# Daphnia magna EOG090X0LTV (Multifunctional methyltransferase subunit TRM112-like protein) [A0A4Y7MRJ0]

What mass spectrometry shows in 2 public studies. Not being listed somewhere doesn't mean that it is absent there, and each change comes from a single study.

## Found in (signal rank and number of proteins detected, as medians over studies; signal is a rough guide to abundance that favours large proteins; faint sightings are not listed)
  whole organism [rank 210 of 2300 (1 study)]
  gut [rank 2300 of 5000 (1 study)]
  whole body [rank 2500 of 4400 (1 study)]